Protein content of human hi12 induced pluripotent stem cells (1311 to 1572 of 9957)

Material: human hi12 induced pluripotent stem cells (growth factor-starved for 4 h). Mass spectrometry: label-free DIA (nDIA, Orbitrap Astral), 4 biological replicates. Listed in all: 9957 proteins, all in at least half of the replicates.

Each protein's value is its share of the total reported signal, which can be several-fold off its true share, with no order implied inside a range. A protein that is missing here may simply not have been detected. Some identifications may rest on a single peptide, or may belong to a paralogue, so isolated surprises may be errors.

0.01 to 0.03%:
* AAMP, Angio-associated migratory cell protein
* ACACA, Acetyl-CoA carboxylase 1
* ACOT13, Acyl-coenzyme A thioesterase 13
* ACTL6A, Actin-like protein 6A
* ACTL6B, Actin-like protein 6B
* ACTR3B, Actin-related protein 3B
* ADAR, Double-stranded RNA-specific adenosine deaminase
* ADD1, Alpha-adducin
* AGPS, Alkyldihydroxyacetonephosphate synthase, peroxisomal
* AK2, Adenylate kinase 2, mitochondrial
* AK3, GTP:AMP phosphotransferase AK3, mitochondrial
* ANXA11, Annexin A11
* AP1G1, AP-1 complex subunit gamma-1
* ARF6, ADP-ribosylation factor 6
* ARFIP1, Arfaptin-1
* ARPC1A, Actin-related protein 2/3 complex subunit 1A
* ATOX1, Copper transport protein ATOX1
* ATP1A3, Sodium/potassium-transporting ATPase subunit alpha-3
* ATP6V0D1, V-type proton ATPase subunit d 1
* ATP6V1B1, V-type proton ATPase subunit B, kidney isoform
* ATXN10, Ataxin-10
* BAG2, BAG family molecular chaperone regulator 2
* BOLA2, BolA-like protein 2
* CAB39, Calcium-binding protein 39
* CAPNS2, Calpain small subunit 2
* CARM1, Histone-arginine methyltransferase CARM1
* CAV1, Caveolin-1
* CCDC6, Coiled-coil domain-containing protein 6
* CDC73, Parafibromin
* CDH1, Cadherin-1
* CDH3, Cadherin-3
* CEBPZ, CCAAT/enhancer-binding protein zeta
* CHAMP1, Chromosome alignment-maintaining phosphoprotein 1
* CHERP, Calcium homeostasis endoplasmic reticulum protein
* CHORDC1, Cysteine and histidine-rich domain-containing protein 1
* CLNS1A, Methylosome subunit pICln
* CLPX, ATP-dependent clpX-like chaperone, mitochondrial
* CLUH, Clustered mitochondria protein homolog
* CMPK1, UMP-CMP kinase
* CNOT1, CCR4-NOT transcription complex subunit 1
* CNOT9, CCR4-NOT transcription complex subunit 9
* CNP, 2',3'-cyclic-nucleotide 3'-phosphodiesterase
* COPS4, COP9 signalosome complex subunit 4
* COPS6, COP9 signalosome complex subunit 6
* COX6C, Cytochrome c oxidase subunit 6C
* CPOX, Oxygen-dependent coproporphyrinogen-III oxidase, mitochondrial
* CPSF3, Cleavage and polyadenylation specificity factor subunit 3
* CRMP1, Dihydropyrimidinase-related protein 1
* CRTAP, Cartilage-associated protein
* CSTF2, Cleavage stimulation factor subunit 2
* CSTF2T, Cleavage stimulation factor subunit 2 tau variant
* CTSC, Dipeptidyl peptidase 1
* CYP51A1, Lanosterol 14-alpha demethylase
* DAG1, Dystroglycan 1
* DARS2, Aspartate--tRNA ligase, mitochondrial
* DCTN2, Dynactin subunit 2
* DCTPP1, dCTP pyrophosphatase 1
* DDAH1, N(G),N(G)-dimethylarginine dimethylaminohydrolase 1
* DDB2, DNA damage-binding protein 2
* DDT, D-dopachrome decarboxylase
* DDX23, Probable ATP-dependent RNA helicase DDX23
* DIAPH1, Protein diaphanous homolog 1
* DLGAP5, Disks large-associated protein 5
* DNAJA3, DnaJ homolog subfamily A member 3, mitochondrial
* DNMT1, DNA (cytosine-5)-methyltransferase 1
* DPM1, Dolichol-phosphate mannosyltransferase subunit 1
* DRG1, Developmentally-regulated GTP-binding protein 1
* DSG2, Desmoglein-2
* DYNC1LI1, Cytoplasmic dynein 1 light intermediate chain 1
* DYNC1LI2, Cytoplasmic dynein 1 light intermediate chain 2
* DYNLL1, Dynein light chain 1, cytoplasmic
* ECHS1, Enoyl-CoA hydratase, mitochondrial
* EDC4, Enhancer of mRNA-decapping protein 4
* EIF2AK2, Interferon-induced, double-stranded RNA-activated protein kinase
* EIF4G3, Eukaryotic translation initiation factor 4 gamma 3
* EMG1, Ribosomal RNA small subunit methyltransferase NEP1
* EML4, Echinoderm microtubule-associated protein-like 4
* EPS8L2, Epidermal growth factor receptor kinase substrate 8-like protein 2
* FAM98B, Protein FAM98B
* FAR1, Fatty acyl-CoA reductase 1
* FDFT1, Squalene synthase
* FTL, Ferritin light chain
* GALK1, Galactokinase
* GALNT2, Polypeptide N-acetylgalactosaminyltransferase 2
* GAR1, H/ACA ribonucleoprotein complex subunit 1
* GDI1, Rab GDP dissociation inhibitor alpha
* GFM1, Elongation factor G, mitochondrial
* GFPT2, Glutamine--fructose-6-phosphate aminotransferase [isomerizing] 2
* GGH, Gamma-glutamyl hydrolase
* GNB1, Guanine nucleotide-binding protein G(I)/G(S)/G(T) subunit beta-1
* GNL2, Nucleolar GTP-binding protein 2
* GPS1, COP9 signalosome complex subunit 1
* GRSF1, G-rich sequence factor 1
* HIBADH, 3-hydroxyisobutyrate dehydrogenase, mitochondrial
* HP1BP3, Heterochromatin protein 1-binding protein 3
* HSPA14, Heat shock 70 kDa protein 14
* HUWE1, E3 ubiquitin-protein ligase HUWE1
* IFT25, Intraflagellar transport protein 25 homolog
* IMPA1, Inositol monophosphatase 1
* IRF2BPL, Probable E3 ubiquitin-protein ligase IRF2BPL
* IST1, IST1 homolog
* ISYNA1, Inositol-3-phosphate synthase 1
* JUP, Junction plakoglobin
* KIF11, Kinesin-like protein KIF11
* KIF2A, Kinesin-like protein KIF2A
* KLC2, Kinesin light chain 2
* KPNA3, Importin subunit alpha-4
* KPNA5, Importin subunit alpha-6
* KRR1, KRR1 small subunit processome component homolog
* LAMB2, Laminin subunit beta-2
* LARP4, La-related protein 4
* LAS1L, Ribosomal biogenesis protein LAS1L
* LGALS3, Galectin-3
* LIN28B, Protein lin-28 homolog B
* LPP, Lipoma-preferred partner
* LSG1, Large subunit GTPase 1 homolog
* LSM4, U6 snRNA-associated Sm-like protein LSm4
* LSM7, U6 snRNA-associated Sm-like protein LSm7
* LUC7L, Putative RNA-binding protein Luc7-like 1
* LYPLA2, Acyl-protein thioesterase 2
* MACF1, Microtubule-actin cross-linking factor 1, isoforms 1/2/3/4/5
* MCTS1, Malignant T-cell-amplified sequence 1
* MGST3, Glutathione S-transferase 3, mitochondrial
* MLEC, Malectin
* MORF4L2, Mortality factor 4-like protein 2
* MRPL11, Large ribosomal subunit protein uL11m
* MRPL19, Large ribosomal subunit protein bL19m
* MRPL34, Large ribosomal subunit protein bL34m
* MRPL39, Large ribosomal subunit protein mL39
* MRPL50, Large ribosomal subunit protein mL50
* MRPL54, Large ribosomal subunit protein mL54
* MRPS2, Small ribosomal subunit protein uS2m
* MTPN, Myotrophin
* MYCBP, c-Myc-binding protein
* MYG1, MYG1 exonuclease
* MYH14, Myosin-14
* NAA10, N-alpha-acetyltransferase 10
* NAE1, NEDD8-activating enzyme E1 regulatory subunit
* NCSTN, Nicastrin
* NDUFB8, NADH dehydrogenase [ubiquinone] 1 beta subcomplex subunit 8, mitochondrial
* NDUFC2, NADH dehydrogenase [ubiquinone] 1 subunit C2
* NDUFS5, NADH dehydrogenase [ubiquinone] iron-sulfur protein 5
* NELFB, Negative elongation factor B
* NHP2, H/ACA ribonucleoprotein complex subunit 2
* NIBAN2, Protein Niban 2
* NSDHL, Sterol-4-alpha-carboxylate 3-dehydrogenase, decarboxylating
* NSF, Vesicle-fusing ATPase
* NUCB1, Nucleobindin-1
* NUMA1, Nuclear mitotic apparatus protein 1
* NUP153, Nuclear pore complex protein Nup153
* NUP155, Nuclear pore complex protein Nup155
* NUP205, Nuclear pore complex protein Nup205
* NUP35, Nucleoporin NUP35
* NUP88, Nuclear pore complex protein Nup88
* NUP98, Nuclear pore complex protein Nup98-Nup96
* OGT, UDP-N-acetylglucosamine--peptide N-acetylglucosaminyltransferase 110 kDa subunit
* PAM16, Mitochondrial import inner membrane translocase subunit TIM16
* PAPSS1, Bifunctional 3'-phosphoadenosine 5'-phosphosulfate synthase 1
* PDCD11, Protein RRP5 homolog
* PDCD6, Programmed cell death protein 6
* PDLIM7, PDZ and LIM domain protein 7
* PDXK, Pyridoxal kinase
* PEA15, Astrocytic phosphoprotein PEA-15
* PI4KA, Phosphatidylinositol 4-kinase alpha
* PIN1, Peptidyl-prolyl cis-trans isomerase NIMA-interacting 1
* PIN4, Peptidyl-prolyl cis-trans isomerase NIMA-interacting 4
* PMM2, Phosphomannomutase 2
* PMPCA, Mitochondrial-processing peptidase subunit alpha
* PODXL, Podocalyxin
* POLR2B, DNA-directed RNA polymerase II subunit RPB2
* POTEKP, Putative beta-actin-like protein 3
* PPIL1, Peptidyl-prolyl cis-trans isomerase-like 1
* PPP3CB, Serine/threonine-protein phosphatase 2B catalytic subunit beta isoform
* PPP3R1, Calcineurin subunit B type 1
* PPP5C, Serine/threonine-protein phosphatase 5
* PPT1, Palmitoyl-protein thioesterase 1
* PRPF4, U4/U6 small nuclear ribonucleoprotein Prp4
* PRRC1, Protein PRRC1
* PRXL2A, Peroxiredoxin-like 2A
* PSME2, Proteasome activator complex subunit 2
* PSMG1, Proteasome assembly chaperone 1
* PUS1, Pseudouridylate synthase 1 homolog
* PUS7, Pseudouridylate synthase 7 homolog
* PYGM, Glycogen phosphorylase, muscle form
* PYM1, Partner of Y14 and mago
* RAB14, Ras-related protein Rab-14
* RAB34, Ras-related protein Rab-34
* RAB35, Ras-related protein Rab-35
* RFC2, Replication factor C subunit 2
* RFC4, Replication factor C subunit 4
* RGPD8, RANBP2-like and GRIP domain-containing protein 8
* RNPS1, RNA-binding protein with serine-rich domain 1
* RRP1B, Ribosomal RNA processing protein 1 homolog B
* RRP9, U3 small nucleolar RNA-interacting protein 2
* RRS1, Ribosome biogenesis regulatory protein homolog
* RTF1, RNA polymerase-associated protein RTF1 homolog
* SAE1, SUMO-activating enzyme subunit 1
* SART3, Spliceosome associated factor 3, U4/U6 recycling protein
* SBDS, Ribosome maturation protein SBDS
* SCCPDH, Saccharopine dehydrogenase-like oxidoreductase
* SCFD1, Sec1 family domain-containing protein 1
* SCO1, Protein SCO1 homolog, mitochondrial
* SEC22B, Vesicle-trafficking protein SEC22b
* SEC24C, Protein transport protein Sec24C
* SEPTIN6, Septin-6
* SERPINB6, Serpin B6
* SF3A2, Splicing factor 3A subunit 2
* SLC25A24, Mitochondrial adenyl nucleotide antiporter SLC25A24
* SLC25A4, ADP/ATP translocase 1
* SLC2A14, Solute carrier family 2, facilitated glucose transporter member 14
* SLC38A2, Sodium-coupled neutral amino acid symporter 2
* SMS, Spermine synthase
* SMYD5, Protein-lysine N-trimethyltransferase SMYD5
* SNAP91, Clathrin coat assembly protein AP180
* SNW1, SNW domain-containing protein 1
* SNX1, Sorting nexin-1
* SON, Protein SON
* SPCS3, Signal peptidase complex subunit 3
* SRP54, Signal recognition particle subunit SRP54
* SRP68, Signal recognition particle subunit SRP68
* SRP9, Signal recognition particle 9 kDa protein
* SRSF11, Serine/arginine-rich splicing factor 11
* STAT1, Signal transducer and activator of transcription 1-alpha/beta
* STK26, Serine/threonine-protein kinase 26
* SUMF2, Inactive C-alpha-formylglycine-generating enzyme 2
* TAGLN3, Transgelin-3
* TBCB, Tubulin-folding cofactor B
* TBL1XR1, F-box-like/WD repeat-containing protein TBL1XR1
* TBL3, Transducin beta-like protein 3
* TCERG1, Transcription elongation regulator 1
* TFG, Protein TFG
* TIAL1, Nucleolysin TIAR
* TIMM50, Mitochondrial import inner membrane translocase subunit TIM50
* TJP2, Tight junction protein 2
* TMED2, Transmembrane emp24 domain-containing protein 2
* TMOD3, Tropomodulin-3
* TNPO3, Transportin-3
* TOMM70, Mitochondrial import receptor subunit TOM70
* TOR1AIP1, Torsin-1A-interacting protein 1
* TPP2, Tripeptidyl-peptidase 2
* TRA2A, Transformer-2 protein homolog alpha
* TRIM71, E3 ubiquitin-protein ligase TRIM71
* TRIP13, Pachytene checkpoint protein 2 homolog
* TRIP6, Thyroid receptor-interacting protein 6
* TRMT10C, tRNA methyltransferase 10 homolog C
* TSPAN13, Tetraspanin-13
* TXLNA, Alpha-taxilin
* UBA3, NEDD8-activating enzyme E1 catalytic subunit
* UBE2V2, Ubiquitin-conjugating enzyme E2 variant 2
* UBLCP1, Ubiquitin-like domain-containing CTD phosphatase 1
* UBQLN4, Ubiquilin-4
* UBTF, Nucleolar transcription factor 1
* UFC1, Ubiquitin-fold modifier-conjugating enzyme 1
* UFL1, E3 UFM1-protein ligase 1
* VSNL1, Visinin-like protein 1
* VTA1, Vacuolar protein sorting-associated protein VTA1 homolog
* WBP11, WW domain-binding protein 11
* WDR5, WD repeat-containing protein 5
* WDR77, Methylosome protein WDR77
* YKT6, Synaptobrevin homolog YKT6
* YTHDF3, YTH domain-containing family protein 3
* ZC3HAV1, Zinc finger CCCH-type antiviral protein 1